PFK1 (ATP-dependent 6-phosphofructokinase 1), Arabidopsis thaliana

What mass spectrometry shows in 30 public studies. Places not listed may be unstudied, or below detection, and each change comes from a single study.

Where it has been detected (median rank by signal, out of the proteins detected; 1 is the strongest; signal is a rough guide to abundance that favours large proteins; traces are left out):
  leaf trichomes | rank 360 of 940 (1 study)
  leaf | rank 1400 of 3000 (6 studies, 1000 to 2300)
  seedling | rank 2300 of 5000 (10 studies, middle half 1900 to 2500)
  whole plant | rank 2200 of 4600 (5 studies, 1400 to 6900)
  seedling (Arabidopsis thaliana with Actinacidiphila cocklensis) | rank 1600 of 2400 (1 study)
  seedling (Arabidopsis thaliana with Actinacidiphila bryophytorum) | rank 1600 of 2400 (1 study)
  root | rank 2800 of 6200 (4 studies, 1300 to 4600)
  rosette | rank 2200 of 4000 (2 studies, 1300 to 3200)
  shoot | rank 3100 of 4400 (3 studies, 780 to 3200)

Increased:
  Arabidopsis thaliana cell suspension cultures; light-grown vs dark-grown: quantified only in light (n=4)
  Arabidopsis thaliana plants; carbon starvation vs control with carbon, in atg5 knockout: 1.7x (n=4)
  Arabidopsis thaliana plants; nitrogen starvation vs control with nitrogen, in atg5 knockout: 2x (n=4)
  Arabidopsis thaliana plants; nitrogen starvation vs control with nitrogen, in atg7 knockout: 1.9x (n=4)
  Arabidopsis thaliana plants; nitrogen starvation vs control with nitrogen, in atg8 nine-gene mutant: 1.9x (n=4)

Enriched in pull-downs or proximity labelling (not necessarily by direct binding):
  anti-GFP pull-downs from nucleus-enriched extracts of 10-day-old Arabidopsis thaliana seedlings; ACINUS-VENUS-TurboID pull-down vs YFP-TurboID control pull-down: quantified only in ACINUS bait (n=3)

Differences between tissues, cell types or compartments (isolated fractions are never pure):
  Arabidopsis thaliana; purified trichomes vs trichome-depleted leaf: 4.9x higher (n=4)